== Bacillus subtilis rlmP, 23S rRNA (guanosine(2553)-2'-O)-methyltransferase RlmP ==

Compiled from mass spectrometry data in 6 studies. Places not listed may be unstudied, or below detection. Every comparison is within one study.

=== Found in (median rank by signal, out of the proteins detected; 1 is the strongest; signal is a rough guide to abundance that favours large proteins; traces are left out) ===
- cultured cells	rank 800 of 1800 (4 studies, 630 to 1400)
- pellicle biofilm	rank 1300 of 2500 (1 study)
- spores and germinating cells	rank 1000 of 1500 (1 study)

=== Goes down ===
- 3% ethanol (60 min) vs untreated, in stressosome deletion strain [Bacillus subtilis PY79 cells with clean deletion of rsbRA-rsbS and all other stressosome components]: quantified only in Deletion untreated (n=3)